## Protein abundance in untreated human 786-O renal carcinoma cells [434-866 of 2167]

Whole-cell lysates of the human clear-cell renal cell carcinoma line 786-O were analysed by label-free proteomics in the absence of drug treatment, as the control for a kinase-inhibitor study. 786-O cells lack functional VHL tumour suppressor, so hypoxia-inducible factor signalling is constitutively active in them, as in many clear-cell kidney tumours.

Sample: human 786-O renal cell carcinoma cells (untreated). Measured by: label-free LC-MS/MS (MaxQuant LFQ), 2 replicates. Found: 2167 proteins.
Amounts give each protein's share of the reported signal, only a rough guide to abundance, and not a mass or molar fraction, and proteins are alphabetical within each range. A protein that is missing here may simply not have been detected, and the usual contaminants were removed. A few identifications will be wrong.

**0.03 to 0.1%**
CAV1/CAV3 (Caveolin-1); CD59 (CD59 glycoprotein); CDV3 (Protein CDV3 homolog); DYNLL1 (Dynein light chain 1, cytoplasmic); EGFR/ERBB4/ERBB2 (Epidermal growth factor receptor); HNRNPDL (Heterogeneous nuclear ribonucleoprotein D-like); ITGA3 (Integrin alpha-3); PAPSS2 (Bifunctional 3'-phosphoadenosine 5'-phosphosulfate synthase 2); PRPF19 (Pre-mRNA-processing factor 19); RAB1B/RAB1C (Ras-related protein Rab-1B); RBBP4 (Histone-binding protein RBBP4); RPL35A (Large ribosomal subunit protein eL33).
RUVBL2 (RuvB-like 2); STRAP (Serine-threonine kinase receptor-associated protein); TPM2 (Tropomyosin beta chain); YARS1 (Tyrosine--tRNA ligase, cytoplasmic).

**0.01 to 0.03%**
AARS1 (Alanine--tRNA ligase, cytoplasmic); ABCE1 (ATP-binding cassette sub-family E member 1); ACAT1 (Acetyl-CoA acetyltransferase, mitochondrial); ACIN1 (Apoptotic chromatin condensation inducer in the nucleus); ACO2 (Aconitate hydratase, mitochondrial); ACOT7 (Cytosolic acyl coenzyme A thioester hydrolase); ACSL3 (Fatty acid CoA ligase Acsl3); ACTL6A/ACTL6B (Actin-like protein 6A); ACTR1A (Alpha-centractin); ADSL (Adenylosuccinate lyase); AHSA1 (Activator of 90 kDa heat shock protein ATPase homolog 1); AIMP1 (Aminoacyl tRNA synthase complex-interacting multifunctional protein 1); AIP (AH receptor-interacting protein); AK2 (Adenylate kinase 2, mitochondrial); AKAP12 (A-kinase anchor protein 12); AKR1A1 (Aldo-keto reductase family 1 member A1); ALDH18A1 (Delta-1-pyrroline-5-carboxylate synthase); ANLN (Anillin); ANP32A/ANP32D/ANP32CP (Acidic leucine-rich nuclear phosphoprotein 32 family member A); ANP32E (Acidic leucine-rich nuclear phosphoprotein 32 family member E); ANXA11/ANXA13 (Annexin A11); ANXA3 (Annexin A3); ANXA7 (Annexin A7); AP2B1 (AP-2 complex subunit beta); APBB1IP (Amyloid beta A4 precursor protein-binding family B member 1-interacting protein).
APEX1 (DNA repair nuclease/redox regulator APEX1); ARCN1 (Coatomer subunit delta); ARHGAP1 (Rho GTPase-activating protein 1); ARPC2 (Actin-related protein 2/3 complex subunit 2); ARPC3 (Actin-related protein 2/3 complex subunit 3); ARPC5 (Actin-related protein 2/3 complex subunit 5); ASPH (Aspartyl/asparaginyl beta-hydroxylase); ATAD3A (ATPase family AAA domain-containing protein 3A); ATP2A2/ATP2A1/ATP2A3 (Sarcoplasmic/endoplasmic reticulum calcium ATPase 2); ATP5F1C (ATP synthase F(1) complex subunit gamma, mitochondrial); ATP5PD (ATP synthase peripheral stalk subunit d, mitochondrial); ATP5PO (ATP synthase peripheral stalk subunit OSCP, mitochondrial); ATP6V1A (V-type proton ATPase catalytic subunit A); BAG3 (BAG family molecular chaperone regulator 3); BANF1 (Barrier-to-autointegration factor); BLVRB (Flavin reductase (NADPH)); BRIX1 (Ribosome biogenesis protein BRX1 homolog); BTF3 (Transcription factor BTF3); BUB3 (Mitotic checkpoint protein BUB3); BZW2 (eIF5-mimic protein 1); CAD (Multifunctional protein CAD); CAND1/CAND2 (Cullin-associated NEDD8-dissociated protein 1); CAPG (Macrophage-capping protein); CAPNS1/CAPNS2 (Calpain small subunit 1); CAPRIN1 (Caprin-1).
CAPZA2 (F-actin-capping protein subunit alpha-2); CCN1 (CCN family member 1); CD70 (CD70 antigen); CHMP4B (Charged multivesicular body protein 4b); CNPY2 (Protein canopy homolog 2); COLGALT1 (Procollagen galactosyltransferase 1); COMT (Catechol O-methyltransferase); COPB1 (Coatomer subunit beta); COPE (Coatomer subunit epsilon); COPG1 (Coatomer subunit gamma-1); CORO1B (Coronin-1B); COX5A (Cytochrome c oxidase subunit 5A, mitochondrial); CPNE1 (Copine-1); CPNE3/CPNE5/CPNE9/… (Copine-3); CPOX (Oxygen-dependent coproporphyrinogen-III oxidase, mitochondrial); CRTAP (Cartilage-associated protein); CSNK2A1/CSNK2A3 (Casein kinase II subunit alpha); CSRP1 (Cysteine and glycine-rich protein 1); CTNNB1 (Catenin beta-1); CTNND1 (Catenin delta-1); CTPS1/CTPS2 (CTP synthase 1); CTSB (Cathepsin B); CTTN (Src substrate cortactin); CYB5R3 (NADH-cytochrome b5 reductase 3); CYC1 (Cytochrome c1, heme protein, mitochondrial).
DAZAP1 (DAZ-associated protein 1); DBN1 (Drebrin); DCTN1 (Dynactin subunit 1); DCTN2 (Dynactin subunit 2); DDB1 (DNA damage-binding protein 1); DDOST (Dolichyl-diphosphooligosaccharide--protein glycosyltransferase 48 kDa subunit); DDT/DDTL (D-dopachrome decarboxylase); DDX1 (ATP-dependent RNA helicase DDX1); DDX17 (Probable ATP-dependent RNA helicase DDX17); DDX6 (Probable ATP-dependent RNA helicase DDX6); DHX15 (ATP-dependent RNA helicase DHX15); DKC1 (H/ACA ribonucleoprotein complex subunit DKC1); DLD (Dihydrolipoyl dehydrogenase, mitochondrial); DNAJA1 (DnaJ homolog subfamily A member 1); DNAJC8 (DnaJ homolog subfamily C member 8); DNM2 (Dynamin-2); DSTN (Destrin); DTYMK (Thymidylate kinase); DUT (Deoxyuridine 5'-triphosphate nucleotidohydrolase, mitochondrial); DYNC1I2 (Cytoplasmic dynein 1 intermediate chain 2); DYNLRB1/DYNLRB2 (Dynein light chain roadblock-type 1); ECHS1 (Enoyl-CoA hydratase, mitochondrial); ECPAS (Proteasome adapter and scaffold protein ECM29); EDF1 (Endothelial differentiation-related factor 1); EFTUD2 (116 kDa U5 small nuclear ribonucleoprotein component).
EHD4 (EH domain-containing protein 4); EIF1/EIF1B (Eukaryotic translation initiation factor 1); EIF1AX/EIF1AY (Eukaryotic translation initiation factor 1A, X-chromosomal); EIF2A (Eukaryotic translation initiation factor 2A); EIF3F (Eukaryotic translation initiation factor 3 subunit F); EIF3G (Eukaryotic translation initiation factor 3 subunit G); EIF3H (Eukaryotic translation initiation factor 3 subunit H); EIF3K (Eukaryotic translation initiation factor 3 subunit K); EIF3M (Eukaryotic translation initiation factor 3 subunit M); EIF4A3 (Eukaryotic initiation factor 4A-III); EIF4B (Eukaryotic translation initiation factor 4B); EIF4G2 (Eukaryotic translation initiation factor 4 gamma 2); EIF5 (Eukaryotic translation initiation factor 5); EIF5B (Eukaryotic translation initiation factor 5B); ELAVL1 (ELAV-like protein 1); ELOC (Elongin-C); EMD (Emerin); EPB41L2/EPB41L3 (Band 4.1-like protein 2); EPHX1 (Epoxide hydrolase 1); EPS8L2 (Epidermal growth factor receptor kinase substrate 8-like protein 2); ERP29 (Endoplasmic reticulum resident protein 29); ERP44 (Endoplasmic reticulum resident protein 44); ESD (S-formylglutathione hydrolase); ESYT1 (Extended synaptotagmin-1); ETF1 (Eukaryotic peptide chain release factor subunit 1).
ETFA (Electron transfer flavoprotein subunit alpha, mitochondrial); ETFB (Electron transfer flavoprotein subunit beta); EWSR1 (RNA-binding protein EWS); FAM114A1 (Protein NOXP20); FAM120A/FAM120C/FAM120A2P (Constitutive coactivator of PPAR-gamma-like protein 1); FAM50A/FAM50B (Protein FAM50A); FARSB (Phenylalanine--tRNA ligase beta subunit); FAU (Ubiquitin-like FUBI-ribosomal protein eS30 fusion protein); FBL (rRNA 2'-O-methyltransferase fibrillarin); FBLN1 (Fibulin-1); FDPS (Farnesyl pyrophosphate synthase); FH (Fumarate hydratase, mitochondrial); FKBP10 (Peptidyl-prolyl cis-trans isomerase FKBP10); FKBP1A (Peptidyl-prolyl cis-trans isomerase FKBP1A); FKBP3 (Peptidyl-prolyl cis-trans isomerase FKBP3); FMC1/LUC7L2 (Protein FMC1 homolog); FUBP3 (Far upstream element-binding protein 3); FXR1 (RNA-binding protein FXR1); G3BP2 (Ras GTPase-activating protein-binding protein 2); GCN1 (Stalled ribosome sensor GCN1); GDI1 (Rab GDP dissociation inhibitor alpha); GET3 (ATPase GET3); GFPT1/GFPT2 (Glutamine--fructose-6-phosphate aminotransferase [isomerizing] 1); GLO1 (Lactoylglutathione lyase); GLRX3 (Glutaredoxin-3).
GNB2 (Guanine nucleotide-binding protein G(I)/G(S)/G(T) subunit beta-2); GOT1 (Aspartate aminotransferase, cytoplasmic); GOT2 (Aspartate aminotransferase, mitochondrial); GRB2 (Growth factor receptor-bound protein 2); GRPEL1 (GrpE protein homolog 1, mitochondrial); GSPT1/GSPT2 (Eukaryotic peptide chain release factor GTP-binding subunit ERF3A); H1-5 (Histone H1.5); H2AC6/H2AC25/H2AC4 (Histone H2A type 1-C); H2AZ2/H2AZ1 (Histone H2A.V); HADHA (Trifunctional enzyme subunit alpha, mitochondrial); HADHB (Trifunctional enzyme subunit beta, mitochondrial); HARS1 (Histidine--tRNA ligase, cytoplasmic); HK1/HK3 (Hexokinase-1); HMGB3 (High mobility group protein B3); HNRNPA0 (Heterogeneous nuclear ribonucleoprotein A0); HNRNPH3 (Heterogeneous nuclear ribonucleoprotein H3); HNRNPUL1 (Heterogeneous nuclear ribonucleoprotein U-like protein 1); HSD17B10 (3-hydroxyacyl-CoA dehydrogenase type-2); HSD17B4 (Peroxisomal multifunctional enzyme type 2); HSP90AB2P (Putative heat shock protein HSP 90-beta 2); HYOU1 (Hypoxia up-regulated protein 1); ICAM1 (Intercellular adhesion molecule 1); IDH1 (Isocitrate dehydrogenase [NADP] cytoplasmic); IGF2BP3 (Insulin-like growth factor 2 mRNA-binding protein 3); IGF2R (Cation-independent mannose-6-phosphate receptor).
IMMT (MICOS complex subunit MIC60); IPO7/IPO8 (Importin-7); ITGAV (Integrin alpha-V); JPT2 (Jupiter microtubule associated homolog 2); KARS1 (Lysine--tRNA ligase); KHDRBS1/KHDRBS2/KHDRBS3 (KH domain-containing, RNA-binding, signal transduction-associated protein 1); KPNA4 (Importin subunit alpha-3); LACTB2 (Endoribonuclease LACTB2); LAMC1/LAMC3 (Laminin subunit gamma-1); LARS1 (Leucine--tRNA ligase, cytoplasmic); LMAN1 (Protein ERGIC-53); LPP (Lipoma-preferred partner); LRRFIP1 (Leucine-rich repeat flightless-interacting protein 1); MACF1 (Microtubule-actin cross-linking factor 1, isoforms 1/2/3/4/5); MACROH2A1 (Core histone macro-H2A.1); MAGOHB (Protein mago nashi homolog 2); MAP1B (Microtubule-associated protein 1B); MAP2K1 (Dual specificity mitogen-activated protein kinase kinase 1); MAPK1 (Mitogen-activated protein kinase 1); MARCKS (Myristoylated alanine-rich C-kinase substrate); MAT2A/MAT1A (S-adenosylmethionine synthase isoform type-2); MCM2 (DNA replication licensing factor MCM2); MCM3 (DNA replication licensing factor MCM3); MCM4/MCM8 (DNA replication licensing factor MCM4); MCM5 (DNA replication licensing factor MCM5).
MCM6 (DNA replication licensing factor MCM6); MCM7 (DNA replication licensing factor MCM7); METAP2 (Methionine aminopeptidase 2); MTDH (Protein LYRIC); MVP (Major vault protein); MYH14 (Myosin-14); MYO1B/MYO1A (Unconventional myosin-Ib); MYO1C (Unconventional myosin-Ic); NANS (N-acetylneuraminate-9-phosphate synthase); NAP1L4 (Nucleosome assembly protein 1-like 4); NARS1 (Asparagine--tRNA ligase, cytoplasmic); NCEH1 (Neutral cholesterol ester hydrolase 1); NDUFA5 (NADH dehydrogenase [ubiquinone] 1 alpha subcomplex subunit 5); NDUFS1 (NADH-ubiquinone oxidoreductase 75 kDa subunit, mitochondrial); NEDD8 (Ubiquitin-like protein NEDD8); NHERF1 (Na(+)/H(+) exchange regulatory cofactor NHE-RF1); NIBAN2 (Protein Niban 2); NOLC1 (Nucleolar and coiled-body phosphoprotein 1); NOP56 (Nucleolar protein 56); NOP58 (Nucleolar protein 58); NPC2 (NPC intracellular cholesterol transporter 2); NPEPPS/NPEPPSL1 (Puromycin-sensitive aminopeptidase); NQO1 (NAD(P)H dehydrogenase [quinone] 1); NUDT21 (Cleavage and polyadenylation specificity factor subunit 5); NUDT5 (ADP-sugar pyrophosphatase).
NUP155 (Nuclear pore complex protein Nup155); NUTF2 (Nuclear transport factor 2); OLA1 (Obg-like ATPase 1); OTUB1 (Ubiquitin thioesterase OTUB1); P3H1 (Prolyl 3-hydroxylase 1); P4HA1 (Prolyl 4-hydroxylase subunit alpha-1); P4HA2 (Prolyl 4-hydroxylase subunit alpha-2); PABPC4/PABPC4L (Polyadenylate-binding protein 4); PACSIN2 (Protein kinase C and casein kinase substrate in neurons protein 2); PAFAH1B2 (Platelet-activating factor acetylhydrolase IB subunit alpha2); PAFAH1B3 (Platelet-activating factor acetylhydrolase IB subunit alpha1); PALLD (Palladin); PCNP (PEST proteolytic signal-containing nuclear protein); PDAP1 (28 kDa heat- and acid-stable phosphoprotein); PDCD5 (Programmed cell death protein 5); PDCD6 (Programmed cell death protein 6); PDLIM5 (PDZ and LIM domain protein 5); PDLIM7 (PDZ and LIM domain protein 7); PDXK (Pyridoxal kinase); PEA15 (Astrocytic phosphoprotein PEA-15); PFDN2 (Prefoldin subunit 2); PFDN6 (Prefoldin subunit 6); PFN2 (Profilin-2); PGLS (6-phosphogluconolactonase); PGM1 (Phosphoglucomutase-1).
PGM2 (Phosphopentomutase); PGRMC2 (Membrane-associated progesterone receptor component 2); PHB2 (Prohibitin-2); PHPT1 (14 kDa phosphohistidine phosphatase); PLOD1 (Procollagen-lysine,2-oxoglutarate 5-dioxygenase 1); PLOD2 (Procollagen-lysine,2-oxoglutarate 5-dioxygenase 2); PLOD3 (Multifunctional procollagen lysine hydroxylase and glycosyltransferase LH3); PNP (Purine nucleoside phosphorylase); PON2 (Serum paraoxonase/arylesterase 2); POP1 (Ribonucleases P/MRP protein subunit POP1); POR (NADPH--cytochrome P450 reductase); PPIF (Peptidyl-prolyl cis-trans isomerase F, mitochondrial); PPM1G (Protein phosphatase 1G); PPP2CA/PPP2CB (Serine/threonine-protein phosphatase 2A catalytic subunit alpha isoform); PRDX5 (Peroxiredoxin-5, mitochondrial); PRMT1/PRMT8 (Protein arginine N-methyltransferase 1); PRPF8 (Pre-mRNA-processing-splicing factor 8); PRPS1 (Ribose-phosphate pyrophosphokinase 1); PSMA2 (Proteasome subunit alpha type-2); PSMA3 (Proteasome subunit alpha type-3); PSMB1 (Proteasome subunit beta type-1); PSMB2 (Proteasome subunit beta type-2); PSMB3 (Proteasome subunit beta type-3); PSMB5 (Proteasome subunit beta type-5); PSMB6 (Proteasome subunit beta type-6).
PSMC1 (26S proteasome regulatory subunit 4); PSMC3 (26S proteasome regulatory subunit 6A); PSMC4 (26S proteasome regulatory subunit 6B); PSMC5 (26S proteasome regulatory subunit 8); PSMC6 (26S proteasome regulatory subunit 10B); PSMD1 (26S proteasome non-ATPase regulatory subunit 1); PSMD11 (26S proteasome non-ATPase regulatory subunit 11); PSMD12 (26S proteasome non-ATPase regulatory subunit 12); PSMD13 (26S proteasome non-ATPase regulatory subunit 13); PSMD3 (26S proteasome non-ATPase regulatory subunit 3); PSMD4 (26S proteasome non-ATPase regulatory subunit 4); PSMD6 (26S proteasome non-ATPase regulatory subunit 6); PSMD7 (26S proteasome non-ATPase regulatory subunit 7); PSMD8 (26S proteasome non-ATPase regulatory subunit 8); PSME1 (Proteasome activator complex subunit 1); PSME3 (Proteasome activator complex subunit 3); PUF60 (Poly(U)-binding-splicing factor PUF60); PYCR1 (Pyrroline-5-carboxylate reductase 1, mitochondrial); PYGL (Glycogen phosphorylase, liver form); QARS1 (Glutamine--tRNA ligase); RAB11B/RAB11A (Ras-related protein Rab-11B); RAB5C (Ras-related protein Rab-5C); RAB6A/RAB6C (Ras-related protein Rab-6A); RAD23B (UV excision repair protein RAD23 homolog B); RALY (RNA-binding protein Raly).
RAP1B/RAP1BL (Ras-related protein Rap-1b); RBBP7 (Histone-binding protein RBBP7); RBM14 (RNA-binding protein 14); RBM8A (RNA-binding protein 8A); RCC1 (Regulator of chromosome condensation); RDX (Radixin); RNASET2 (Ribonuclease T2); RNPEP (Aminopeptidase B); RPL29 (Large ribosomal subunit protein eL29); RPL36 (Large ribosomal subunit protein eL36); RPL36AL/RPL36A (Ribosomal protein eL42-like); RPL37A/RPL37AP8 (Large ribosomal subunit protein eL43); RPL38 (Large ribosomal subunit protein eL38); RPL39P5/RPL39 (Putative ribosomal protein eL39-like 5); RPN2 (Dolichyl-diphosphooligosaccharide--protein glycosyltransferase subunit 2); RPS10/RPS10P5 (Small ribosomal subunit protein eS10); RPS15 (Small ribosomal subunit protein uS19); RPS23 (Small ribosomal subunit protein uS12); RPS24 (Small ribosomal subunit protein eS24); RPS29 (Small ribosomal subunit protein uS14); RRBP1/NIN (Ribosome-binding protein 1); RSL1D1 (Ribosomal L1 domain-containing protein 1); RTCB (RNA-splicing ligase RtcB homolog); RUVBL1 (RuvB-like 1); SAFB (Scaffold attachment factor B1).
SAR1A (Small COPII coat GTPase SAR1A); SARNP (SAP domain-containing ribonucleoprotein); SARS1 (Serine--tRNA ligase, cytoplasmic); SBDS (Ribosome maturation protein SBDS); SCP2 (Sterol carrier protein 2); SCRN1 (Secernin-1); SDCBP (Syntenin-1); SDHA (Succinate dehydrogenase [ubiquinone] flavoprotein subunit, mitochondrial); SEC13 (Protein SEC13 homolog); SEC23A (Protein transport protein Sec23A); SEC31A (Protein transport protein Sec31A); SEPTIN10 (Septin-10); SERPINB6 (Serpin B6); SF3A1 (Splicing factor 3A subunit 1); SF3A3 (Splicing factor 3A subunit 3); SF3B1 (Splicing factor 3B subunit 1); SF3B2 (Splicing factor 3B subunit 2); SF3B3 (Splicing factor 3B subunit 3); SFXN1 (Sideroflexin-1); SH3GL1/SH3GL2 (Endophilin-A2); SKP1 (S-phase kinase-associated protein 1); SLC25A5/SLC25A31 (ADP/ATP translocase 2); SLC7A5/SLC7A7 (Large neutral amino acids transporter small subunit 1); SMC2 (Structural maintenance of chromosomes protein 2); SMC4 (Structural maintenance of chromosomes protein 4).
SMS (Spermine synthase); SNRNP200 (U5 small nuclear ribonucleoprotein 200 kDa helicase); SNRNP70 (U1 small nuclear ribonucleoprotein 70 kDa); SNRPD2 (Small nuclear ribonucleoprotein Sm D2); SNRPD3 (Small nuclear ribonucleoprotein Sm D3); SNRPF (Small nuclear ribonucleoprotein F); SNU13 (NHP2-like protein 1); SNX3 (Sorting nexin-3); SQSTM1 (Sequestosome-1); SRI (Sorcin); SRM (Spermidine synthase); SRP68 (Signal recognition particle subunit SRP68); SRRT (Serrate RNA effector molecule homolog); SRSF2/SRSF8 (Serine/arginine-rich splicing factor 2); SRSF6 (Serine/arginine-rich splicing factor 6); SRSF7 (Serine/arginine-rich splicing factor 7); SSB (Lupus La protein); SSBP1 (Single-stranded DNA-binding protein, mitochondrial); SSR4 (Translocon-associated protein subunit delta); SSRP1 (FACT complex subunit SSRP1); STT3A (Dolichyl-diphosphooligosaccharide--protein glycosyltransferase subunit STT3A); SUMO2/SUMO4 (Small ubiquitin-related modifier 2); SUPT16H (FACT complex subunit SPT16); TARDBP (TAR DNA-binding protein 43); TCEA1/TCEA2 (Transcription elongation factor A protein 1).
TES (Testin); TFG (Protein TFG); THOP1 (Thimet oligopeptidase); THRAP3 (Thyroid hormone receptor-associated protein 3); TMED10 (Transmembrane emp24 domain-containing protein 10); TMED9 (Transmembrane emp24 domain-containing protein 9); TMPO (Lamina-associated polypeptide 2, isoform alpha); TNPO1 (Transportin-1); TOMM70 (Mitochondrial import receptor subunit TOM70); TPD52L2 (Tumor protein D54); TPR (Nucleoprotein TPR); TRA2B (Transformer-2 protein homolog beta); TRIP13 (Pachytene checkpoint protein 2 homolog); TRIP6 (Thyroid receptor-interacting protein 6); TSN (Translin); TSPAN14 (Tetraspanin-14); TUBA1A/TUBA3E (Tubulin alpha-1A chain); TUBA1C (Tubulin alpha-1C chain); TUBB2A (Tubulin beta-2A chain); TXNL1 (Thioredoxin-like protein 1); TXNRD1 (Thioredoxin reductase 1, cytoplasmic); U2AF1/U2AF1L4 (Splicing factor U2AF 35 kDa subunit); U2AF2 (Splicing factor U2AF 65 kDa subunit); UBA6 (Ubiquitin-like modifier-activating enzyme 6); UBAP2L (Ubiquitin-associated protein 2-like).
UBE2D3/UBE2D2/UBE2D4/… (Ubiquitin-conjugating enzyme E2 D3); UBE2L3 (Ubiquitin-conjugating enzyme E2 L3); UBE2N/UBE2NL (Ubiquitin-conjugating enzyme E2 N); UBE2V1 (Ubiquitin-conjugating enzyme E2 variant 1); UGDH (UDP-glucose 6-dehydrogenase); UGGT1/UGGT2 (UDP-glucose:glycoprotein glucosyltransferase 1); UPF1 (Regulator of nonsense transcripts 1); UQCRC1 (Cytochrome b-c1 complex subunit 1, mitochondrial); USO1/DENND4C (General vesicular transport factor p115); USP14 (Ubiquitin carboxyl-terminal hydrolase 14); USP5/USP13 (Ubiquitin carboxyl-terminal hydrolase 5); VAMP3/VAMP2/VAMP1 (Vesicle-associated membrane protein 3); VASP (Vasodilator-stimulated phosphoprotein); VCAN (Versican core protein); VPS35 (Vacuolar protein sorting-associated protein 35); WARS1 (Tryptophan--tRNA ligase, cytoplasmic); XPO1 (Exportin-1).